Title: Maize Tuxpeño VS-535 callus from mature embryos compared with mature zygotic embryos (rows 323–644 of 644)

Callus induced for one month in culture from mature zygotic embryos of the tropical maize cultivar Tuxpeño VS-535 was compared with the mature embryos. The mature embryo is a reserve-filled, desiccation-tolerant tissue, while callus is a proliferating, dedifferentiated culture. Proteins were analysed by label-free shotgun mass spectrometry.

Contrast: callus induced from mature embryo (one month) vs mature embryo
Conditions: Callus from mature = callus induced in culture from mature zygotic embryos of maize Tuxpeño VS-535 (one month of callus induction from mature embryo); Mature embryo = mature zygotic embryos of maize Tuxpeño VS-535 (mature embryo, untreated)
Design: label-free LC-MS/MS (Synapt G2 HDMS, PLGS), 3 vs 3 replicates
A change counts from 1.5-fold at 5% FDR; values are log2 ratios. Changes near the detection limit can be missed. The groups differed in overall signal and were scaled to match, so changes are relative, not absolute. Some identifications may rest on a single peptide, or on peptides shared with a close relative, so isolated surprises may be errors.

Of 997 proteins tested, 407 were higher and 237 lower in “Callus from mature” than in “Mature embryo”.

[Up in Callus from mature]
Gene or accession	Description	Log2 ratio	q
Q08062	Malate dehydrogenase, cytoplasmic	+1.3	1e-05
Zm00014a_026726	Actin-1	+1.3	1e-06
LOC100381643	Actin-7	+1.3	8e-06
Zm00014a_009975	Actin-2	+1.3	8e-06
Zm00014a_014370	Actin-2	+1.2	1e-05
LOC100280540	Actin-2	+1.2	1e-05
APX1_6	L-ascorbate peroxidase 1_ cytosolic	+1.2	0.0003
ZEAMMB73_Zm00001d047757	Ascorbate peroxidase-like protein	+1.2	8e-06
Maz81	Actin	+1.2	1e-06
B6STH5	Phosphoglycerate kinase	+1.2	0.01
Maz87	Actin	+1.2	2e-05
B6TG76	Glyceraldehyde-3-phosphate dehydrogenase	+1.2	1e-06
Zm00014a_013980	Malate dehydrogenase	+1.2	0.0008
TKTC_1	Transketolase_ chloroplastic	+1.2	0.0008
B4G0L9	Glyceraldehyde-3-phosphate dehydrogenase	+1.2	1e-06
gpc4	Cytosolic glyceroldehyde-3-phosphate dehydrogenase GAPC4	+1.2	1e-06
ZEAMMB73_Zm00001d017121	Glyceraldehyde-3-phosphate dehydrogenase4	+1.2	1e-06
GAPC3_0	Glyceraldehyde-3-phosphate dehydrogenase	+1.2	1e-06
GAPC3	Glyceraldehyde-3-phosphate dehydrogenase 3, cytosolic	+1.2	1e-06
GAPC3_1	Glyceraldehyde-3-phosphate dehydrogenase	+1.2	1e-06
B4FCY0	Elongation factor 1-gamma 2	+1.2	0.003
ZEAMMB73_Zm00001d004855	Actin-7	+1.2	2e-06
LOC100304239	Actin-7	+1.1	2e-06
B6SLL8	Malate dehydrogenase	+1.1	0.001
B8A0W7	phosphopyruvate hydratase	+1.1	2e-06
ZEAMMB73_Zm00001d030859	Serine hydroxymethyltransferase	+1.1	0.03
ZEAMMB73_Zm00001d011087	Actin-7	+1.1	7e-06
ZEAMMB73_Zm00001d045431	Enolase 1	+1.1	2e-06
ZEAMMB73_Zm00001d012407	Triose phosphate isomerase5	+1.1	0.005
B6TGG2	2_3-bisphosphoglycerate-independent phosphoglycerate mutase	+1.1	0.0003
GSVIVT00034021001_2	40S ribosomal protein SA	+1.1	0.01
ZEAMMB73_Zm00001d012518	2_3-bisphosphoglycerate-independent phosphoglycerate mutase	+1.1	0.0002
ZEAMMB73_Zm00001d011086	Actin-7	+1.1	1e-05
ZEAMMB73_Zm00001d035722	Actin-7	+1.1	6e-06
AC97_3	Actin-97	+1.1	9e-06
LOC100191561	Actin-7	+1.1	6e-06
B6SXV4	Peroxisomal fatty acid beta-oxidation multifunctional protein	+1.0	0.02
B6UB73	APx1-Cytosolic Ascorbate Peroxidase	+1.0	5e-05
B4FS18	PEROXIDASE_4 domain-containing protein	+1.0	9e-05
PMGI_4	2_3-bisphosphoglycerate-independent phosphoglycerate mutase	+1.0	0.0002
PGKH_1	Phosphoglycerate kinase	+1.0	0.0009
ZEAMMB73_Zm00001d053308	Uncharacterized protein	+1.0	0.02
ENO1	Enolase 1	+1.0	2e-06
P30792	2,3-bisphosphoglycerate-independent phosphoglycerate mutase	+1.0	0.0003
ENO1_5	Enolase 1	+1.0	3e-06
LOC542578	2_3-bisphosphoglycerate-independent phosphoglycerate mutase	+1.0	0.0003
LOC100216896	40S ribosomal protein S14	+1.0	0.008
B6T6X2	40S ribosomal protein SA	+0.9	0.002
B4FG03	Alanine aminotransferase 2 mitochondrial	+0.9	0.004
alt	Alanine aminotransferase	+0.9	0.0003
P19951	Small ribosomal subunit protein uS11y	+0.9	0.007
ZEAMMB73_Zm00001d028709	Ascorbate peroxidase homolog3	+0.9	0.0002
Q9M7E4	Elongation factor 1 alpha	+0.9	4e-05
Zm00014a_014246	Phosphoglycerate kinase	+0.9	3e-06
POD1	APx1-Cytosolic Ascorbate Peroxidase	+0.9	0.0002
Zm00014a_012433	40S ribosomal protein SA	+0.9	0.002
RPL12_4	60S ribosomal protein L12	+0.9	0.0007
RPL12A	60S ribosomal protein L12-1	+0.9	0.0007
Zm00014a_021369	Peroxisomal fatty acid beta-oxidation multifunctional protein	+0.9	0.03
LOC100216970	60S ribosomal protein L12-3	+0.9	0.0008
B4FHJ9	Elongation factor 1-alpha	+0.9	0.01
C0PC38	Gp_dh_N domain-containing protein	+0.9	6e-06
Zm00014a_015155	Triosephosphate isomerase_ cytosolic	+0.8	0.008
APX1_8	L-ascorbate peroxidase 1_ cytosolic	+0.8	9e-05
RPL12_5	60S ribosomal protein L12	+0.8	0.0009
Zm00014a_021056	PEROXIDASE_4 domain-containing protein	+0.8	7e-05
APX1_7	L-ascorbate peroxidase 1_ cytosolic	+0.8	0.0002
LOC100274579	Phosphoglycerate kinase	+0.8	7e-06
C0PM42	Sucrose synthase	+0.8	0.007
Q9M7E6	Elongation factor 1-alpha	+0.8	4e-05
RPL12_6	60S ribosomal protein L12	+0.8	0.0009
LOC103641586	60S ribosomal protein L12-3	+0.8	0.03
APX1_0	L-ascorbate peroxidase 1_ cytosolic	+0.8	9e-05
SHM4_5	Serine hydroxymethyltransferase	+0.8	0.04
ZEAMMB73_Zm00001d030685	L-ascorbate peroxidase 2 cytosolic	+0.8	0.0001
Q9M7E5	Elongation factor 1-alpha	+0.8	6e-05
ZEAMMB73_Zm00001d036086	Enolase	+0.8	8e-06
P19950	Small ribosomal subunit protein uS11z	+0.8	0.006
ZEAMMB73_Zm00001d006871	40S ribosomal protein SA	+0.8	0.003
ZEAMMB73_Zm00001d008414	L-ascorbate peroxidase 2 cytosolic	+0.8	9e-05
ZEAMMB73_Zm00001d020786	L-ascorbate peroxidase 2 cytosolic	+0.8	0.0002
ZEAMMB73_Zm00001d054096	L-ascorbate peroxidase 2 cytosolic	+0.8	0.0002
B6T1W9	60S ribosomal protein L12	+0.8	0.007
B4FTD2	40S ribosomal protein SA	+0.7	0.002
LOC100286294	40S ribosomal protein S14	+0.7	0.01
B6TGB2	Elongation factor 1-gamma 3	+0.7	0.009
ZEAMMB73_Zm00001d036959	Elongation factor gamma1	+0.7	0.009
Os02g0220500_1	Elongation factor 1-gamma 2	+0.7	0.01
ENO1_4	Enolase 1	+0.7	2e-05
ZEAMMB73_Zm00001d006056	L-ascorbate peroxidase 2 cytosolic	+0.7	0.0003
ZEAMMB73_Zm00001d026224	60S ribosomal protein L12	+0.7	0.03
Q9M7E1	Elongation factor 1-alpha	+0.7	0.0001
GAPC1_2	Glyceraldehyde-3-phosphate dehydrogenase 1_ cytosolic	+0.7	8e-06
LOC100280823	Triose phosphate isomerase5	+0.7	0.02
Q9M7E2	Elongation factor 1-alpha	+0.7	0.01
ZEAMMB73_Zm00001d027527	40S ribosomal protein SA	+0.7	0.003
B6TIC4	40S ribosomal protein SA	+0.7	0.01
B6SJZ8	Glyceraldehyde-3-phosphate dehydrogenase	+0.7	1e-05
ZEAMMB73_Zm00001d049641	Glyceraldehyde-3-phosphate dehydrogenase	+0.7	1e-05
GAPC1	Glyceraldehyde-3-phosphate dehydrogenase 1, cytosolic	+0.7	1e-05
ZEAMMB73_Zm00001d048346	Acidic ribosomal protein P40	+0.7	0.02
ZEAMMB73_Zm00001d048253	40S ribosomal protein Sa-1	+0.6	0.02
ZEAMMB73_Zm00001d048256	40S ribosomal protein Sa-1	+0.6	0.02
B6TBY8	UDP-glucose 6-dehydrogenase	+0.6	0.002
GAPC1_1	Glyceraldehyde-3-phosphate dehydrogenase	+0.6	1e-05
ALF_1	Fructose-bisphosphate aldolase	+0.6	8e-05
B6SMV7	Triosephosphate isomerase_ cytosolic	+0.6	0.02
LOC542261	Fructose-bisphosphate aldolase	+0.6	8e-05
B6T3J3	Histone H2A	+0.6	0.004
LOC100282847	UDP-glucose 6-dehydrogenase	+0.6	0.007
LOC100282849	Alanine aminotransferase5	+0.6	0.004
GAPC2_0	Glyceraldehyde-3-phosphate dehydrogenase	+0.6	2e-05
B4FRM3	fructose-bisphosphate aldolase	+0.6	0.0001
ZEAMMB73_Zm00001d046449	Elongation factor 1-alpha9	+0.6	0.0001

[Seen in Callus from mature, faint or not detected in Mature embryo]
Gene or accession	Description	Replicates detected
BX9	DIMBOA UDP-glucosyltransferase BX9	3/3
ZEAMMB73_Zm00001d007234	Ascorbate peroxidase2	3/3
APX2	L-ascorbate peroxidase 2_ cytosolic	3/3
B6TE77	1-aminocyclopropane-1-carboxylate oxidase 1	3/3
E13B_3	Glucan endo-1_3-beta-glucosidase GII	3/3
AAE3_1	Oxalate--CoA ligase	3/3
glucA	Beta-1_3-glucanase	3/3
B4FNA7	Uncharacterized protein	3/3
BX6_1	DIBOA-glucoside dioxygenase BX6	3/3
LOX1.1_1	Lipoxygenase	3/3
LOX2	Lipoxygenase	3/3
ZEAMMB73_Zm00001d042540	Linoleate 9S-lipoxygenase 1	3/3
LOC100384215	Phenylalanine ammonia-lyase	3/3
B4FNK1	CCHC-type domain-containing protein	3/3
Zm00014a_029637	4-hydroxy-7-methoxy-3-oxo-3,4-dihydro-2H-1,4-benzoxazin-2-yl glucosidebeta-D-glucosidase	3/3
O7	Acyl activating enzyme	3/3
AAE3_0	Oxalate--CoA ligase	3/3
H2BJB6	Acyl-CoA-like protein	3/3
ZEAMMB73_Zm00001d052316	Ferritin	3/3
Gns1	Beta-1_3-glucanase	3/3
GLU1	4-hydroxy-7-methoxy-3-oxo-3,4-dihydro-2H-1,4-benzoxazin-2-yl glucoside beta-D-glucosidase 1, chloroplastic	3/3
Q9ZTL2	Cell wall invertase Incw1	3/3
B4FXR6	Uncharacterized protein	3/3
FER1	Ferritin-1, chloroplastic	3/3
LOC100857032	Cold shock protein 2	3/3
ZEAMMB73_Zm00001d031839	UDP-glucuronic acid decarboxylase 5	3/3
UXS6_2	UDP-glucuronic acid decarboxylase 6	3/3
E7DDV3	Peroxisomal-CoA synthetase	3/3
LOC542401	Glutamine synthetase	3/3
PAL_1	Phenylalanine ammonia-lyase	3/3
C4P9N1	Nucleoside diphosphate kinase I	3/3
LOC542414	Beta-glucosidase_ chloroplastic	3/3
adh1F	Cystathionine beta synthase domain protein1	3/3
LOC100283846	CBS domain protein	3/3
PAL1	Phenylalanine/tyrosine ammonia-lyase	3/3
FER2	Ferritin	3/3
Q9SBJ2	6-phosphogluconate dehydrogenase isoenzyme A	3/3
ZEAMMB73_Zm00001d023994	Beta-glucosidase_ chloroplastic	3/3
ZEAMMB73_Zm00001d023223	Ferritin	3/3
GS1-5	Glutamine synthetase	3/3
Chib3H-h	Xylanase inhibitor protein 2	3/3
LOC100272870	Acidic endochitinase	3/3
ASP1_3	Aspartate aminotransferase	3/3
B8A0T6	Aspartate aminotransferase	3/3
ZEAMMB73_Zm00001d016198	Aspartate aminotransferase	3/3
C4J100	CBS domain-containing protein	3/3
ZEAMMB73_Zm00001d010672	Metacaspase type II	3/3
B4FQL4	6PGD domain-containing protein	3/3
C0P9G9	CSD_1 domain-containing protein	3/3
ZEAMMB73_Zm00001d028260	Glutamine synthetase	3/3
LOC100281040	Aconitate hydratase	3/3
P13867	Alpha-amylase/trypsin inhibitor	3/3
LOC100272772	Monodehydroascorbate reductase 5 mitochondrial	3/3
PHB3_0	Prohibitin-3_ mitochondrial	3/3
Os08g0191100_8	Aconitate hydratase	3/3
ZEAMMB73_Zm00001d004564	Aconitate hydratase	3/3
Os08g0191100_2	Aconitate hydratase	3/3
ZEAMMB73_Zm00001d024633	Monodehydroascorbate reductase 5 mitochondrial	3/3
C0PKI9	CSD_1 domain-containing protein	3/3
B6TP36	Prohibitin	3/3
ZEAMMB73_Zm00001d045000	40S ribosomal protein S17-4	3/3
C0PAD4	CCHC-type domain-containing protein	3/3
B6UH57	40S ribosomal protein S17-4	3/3
ZEAMMB73_Zm00001d034015	Exoglucanase1	3/3
CEP1	KDEL-tailed cysteine endopeptidase CEP1	3/3
B6TLR1	Vignain	3/3
ZEAMMB73_Zm00001d031971	Vignain	3/3
LOC103641409	Beta-glucosidase 17	3/3
exg1	Exoglucanase	3/3
LOC100191390	Exoglucanase1	3/3
TS1_3	Threonine synthase 1_ chloroplastic	3/3
MED36A_0	Mediator of RNA polymerase II transcription subunit 36a	3/3
LOC100282167	Fibrillarin-2	3/3
PAD1_0	Proteasome subunit alpha type	3/3
LOC103646212	Adenosine kinase 2	3/3
ZEAMMB73_Zm00001d003017	Adenosine kinase 2	3/3
Zm00014a_029755	Adenosine kinase 2	3/3
FOR1_1	Polygalacturonase inhibitor 1	3/3

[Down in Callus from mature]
Id	Description	Log2 ratio	q
eIF-4A	Translation initiation factor	-1.5	0.0005
HSP81-1_1	Heat shock protein 81-1	-1.5	3e-05
B6SS31	Hydroxyproline-rich glycoprotein family protein	-1.4	8e-06
HSP90-1	Heat shock protein 90	-1.4	0.0004
ZEAMMB73_Zm00001d031332	Heat shock protein 90-2	-1.4	0.0004
Os01g0760600	Aspartate aminotransferase	-1.4	1e-06
LOC100285226	14-3-3-like protein	-1.4	0.006
ZEAMMB73_Zm00001d014673	Eucaryotic initiation factor4	-1.4	0.0001
C0PLZ0	HATPase_c domain-containing protein	-1.4	0.0009
Q41741	Eukaryotic initiation factor 4A	-1.4	0.0002
Zm00014a_015572	14-3-3-like protein GF14-C	-1.4	0.006
LOC100284697	Eukaryotic initiation factor 4A	-1.4	0.0005
ZEAMMB73_Zm00001d020898	Heat shock protein 90-2	-1.4	7e-05
ZEAMMB73_Zm00001d018856	14-3-3-like protein GF14 nu	-1.4	0.001
Glb1-S	Vicilin-like embryo storage protein	-1.4	4e-07
HSP81-1_0	Heat shock protein 81-1	-1.4	0.0006
ZEAMMB73_Zm00001d043834	ATP synthase subunit beta	-1.3	1e-05
TUBA6	Tubulin alpha-6 chain	-1.3	0.03
hsp	Hsp70 protein	-1.3	0.0001
B6TPJ8	Fructokinase-2	-1.3	0.0002
ZEAMMB73_Zm00001d043382	Aspartate aminotransferase	-1.3	2e-06
Q94FF4	Globulin 1	-1.3	9e-06
Q94FF0	Globulin 1	-1.3	1e-05
Q94FF1	Globulin 1	-1.3	9e-06
Q6PLR9	14-3-3-like protein	-1.3	0.009
UGPA_3	UTP--glucose-1-phosphate uridylyltransferase	-1.3	0.002
B6TGF1	Malate dehydrogenase	-1.3	0.0005
D0EZP0	Malate dehydrogenase	-1.3	0.0005
SCR_5	Protein SCARECROW	-1.3	0.0001
Q94FF7	Globulin 1	-1.2	6e-06
O81254	Globulin-1	-1.2	6e-06
Q94FF2	Globulin 1	-1.2	6e-06
REFA1_6	Elongation factor 1-alpha	-1.2	0.006
Q94FE8	Globulin 1	-1.2	6e-06
Q94FE9	Globulin 1	-1.2	7e-06
Q93WG6	Globulin 1	-1.2	7e-06
Q94FF8	Globulin 1	-1.2	7e-06
Q94FE7	Globulin 1	-1.2	6e-06
At3g15020	Malate dehydrogenase	-1.2	0.0009
Q94FF6	Globulin 1	-1.2	8e-06
Os02g0146600_0	Eukaryotic initiation factor 4A-3	-1.2	0.0001
glbl	Globulin-1	-1.2	6e-07
glb-1	Globulin-1	-1.2	6e-07
GLB1	Globulin-1 S allele	-1.2	5e-07
LOC100273311	Aspartate aminotransferase	-1.2	3e-06
LOC100280585	Guanine nucleotide-binding protein beta subunit-like protein	-1.2	0.0001
RACK1A_0	Guanine nucleotide-binding protein subunit beta-like protein A	-1.2	0.0001
LOC103643291	14-3-3-like protein	-1.2	0.008
Zm00014a_001064	14-3-3-like protein GF14-C	-1.2	0.008
LOC100382295	UTP--glucose-1-phosphate uridylyltransferase	-1.2	0.001
ZEAMMB73_Zm00001d044754	Pyrophosphate--fructose 6-phosphate 1-phosphotransferase subunit beta 2	-1.2	0.002
Glb1-L	Vicilin-like embryo storage protein	-1.2	7e-07
ZEAMMB73_Zm00001d009488	ATP synthase subunit beta	-1.2	0.0001
ZEAMMB73_Zm00001d033447	Globulin-1 S allele	-1.1	6e-07
ATPB_2	ATP synthase subunit beta	-1.1	0.0001
HSP81-1_2	Heat shock protein 81-1	-1.1	0.002
ZEAMMB73_Zm00001d016118	ATP synthase subunit 1	-1.1	0.0008
B6SVV9	ATP synthase subunit beta	-1.1	0.0001
GLB1_0	Globulin-1 S allele	-1.1	8e-07
O81249	Globulin-1	-1.1	3e-05
P80610	Unknown protein from spot 128 of 2D-PAGE of etiolated coleoptile	-1.1	0.005
ZEAMMB73_Zm00001d003730	Histone H3.2	-1.1	0.007
ZEAMMB73_Zm00001d003801	Vicilin-like seed storage protein	-1.1	2e-06
HSP70_4	Heat shock protein	-1.1	0.0003
B6TPH0	Lactoylglutathione lyase	-1.0	0.009
ZEAMMB73_Zm00001d024245	Glyoxylase1	-1.0	0.009
LOC542115	Lactoylglutathione lyase	-1.0	0.01
ZEAMMB73_Zm00001d025381	Histone H3.2	-1.0	0.008
H3C2	Histone H3.2	-1.0	0.008
MED37C_0	Putative mediator of RNA polymerase II transcription subunit 37c	-1.0	0.0001
ZEAMMB73_Zm00001d052855	HSP protein	-1.0	0.0003
GLB1_1	Globulin-1 S allele	-0.9	0.0003
HSP70_5	Heat shock cognate protein	-0.9	9e-05
GLYI-11_3	Lactoylglutathione lyase	-0.9	0.03
HSP70_11	Heat shock cognate protein	-0.9	0.0006
LOC100273428	Malate dehydrogenase	-0.9	0.0003
ZEAMMB73_Zm00001d009640	Malate dehydrogenase	-0.9	0.001
ZEAMMB73_Zm00001d037877	Elongation factor 1-alpha	-0.9	0.0008
MED37E_1	Putative mediator of RNA polymerase II transcription subunit 37e	-0.9	0.0001
B6SKW0	Histone H4	-0.8	0.0006
LOC100274264	Malate dehydrogenase	-0.8	0.003
ZEAMMB73_Zm00001d045544	Chaperonin 60 subunit beta 2 chloroplastic	-0.8	0.007
LOC542185	Chaperonin 60 subunit beta 2 chloroplastic	-0.8	0.007
C4J722	Hydroxyproline-rich glycoprotein family protein	-0.8	3e-05
MED37E_0	Putative mediator of RNA polymerase II transcription subunit 37e	-0.8	0.0002
ZEAMMB73_Zm00001d013410	Actin-1	-0.8	0.001
B4FNQ5	Histone H4	-0.8	0.003
Zm00014a_015931	Malate dehydrogenase	-0.8	0.003
MED37C_1	Putative mediator of RNA polymerase II transcription subunit 37c	-0.8	0.0002
P93804	Phosphoglucomutase, cytoplasmic 1	-0.8	0.005
B4FAE5	phosphoglucomutase (alpha-D-glucose-1,6-bisphosphate-dependent)	-0.8	0.005
Q9S9H1	FUSICOCCIN receptor 30 kDa protein	-0.8	0.02
B6T8L8	Uridine 5-monophosphate synthase	-0.8	0.05
ZEAMMB73_Zm00001d013428	Phosphoglucomutase2	-0.8	0.008
C0PHV6	phosphoglucomutase (alpha-D-glucose-1,6-bisphosphate-dependent)	-0.7	0.006
P93805	Phosphoglucomutase, cytoplasmic 2	-0.7	0.006
ZEAMMB73_Zm00001d033746	Phosphoglucomutase1	-0.7	0.006
RPL4A_3	60S ribosomal protein L4-1	-0.7	0.02
LOC100285098	Elongation factor 2	-0.7	4e-05
Zm00014a_006516	Elongation factor 2	-0.7	4e-05
B6TJ90	Multifunctional fusion protein	-0.7	0.0001
B6T145	Histone H4	-0.7	0.002
ZEAMMB73_Zm00001d012770	Putative translation elongation factor family protein	-0.7	4e-05
LOC100191314	60S ribosomal protein L4-1	-0.7	0.02
ZEAMMB73_Zm00001d040375	Triosephosphate isomerase cytosolic	-0.7	0.001
LOC103644298	Elongation factor 2	-0.7	8e-05
LOS1_3	Elongation factor 2	-0.7	4e-05
B6TB39	Fructokinase-2	-0.6	0.005
RPL4A_0	60S ribosomal protein L4-1	-0.6	0.01
ZEAMMB73_Zm00001d035937	Chaperonin 60 subunit beta 2 chloroplastic	-0.6	0.03
B6T8L6	Fructokinase-2	-0.6	0.01
Zm00014a_001578	RuBisCO large subunit-binding protein subunit beta_ chloroplastic	-0.6	0.03
LOC103635762	Putative mediator of RNA polymerase II transcription subunit 37c	-0.6	0.0001
B6T3L6	60S ribosomal protein L4	-0.6	0.01
ZEAMMB73_Zm00001d013076	60S ribosomal protein L4-1	-0.6	0.01
ZEAMMB73_Zm00001d010529	Putative mediator of RNA polymerase II transcription subunit 37c	-0.6	0.0002
LOC100501536	Heat shock 70 kDa protein	-0.6	0.0005
PGMC2_2	Phosphoglucomutase_ cytoplasmic 2	-0.6	0.01
PGMC2_1	Phosphoglucomutase_ cytoplasmic 2	-0.6	0.01
B6TIH3	Histone H4	-0.6	0.0004
R40C1_1	Ricin B-like lectin R40C1	-0.6	2e-05
PGMC2_3	Phosphoglucomutase_ cytoplasmic 2	-0.6	0.02
B6T0X0	Histone H4	-0.6	0.003
LOC100281806	Heat shock cognate 70 kDa protein 2	-0.6	0.0005
B4G0K5	Hydroxyproline-rich glycoprotein family protein	-0.6	4e-05
B6U1E4	Heat shock cognate 70 kDa protein 2	-0.6	0.0005
LOC100272911	Heat shock 70 kDa protein 5	-0.6	0.0009
ZEAMMB73_Zm00001d028998	Hydroxyproline-rich glycoprotein family protein	-0.6	3e-05
LOC100382075	60S ribosomal protein L4-1	-0.6	0.009
ZEAMMB73_Zm00001d012420	Heat shock 70 kDa protein	-0.6	0.0005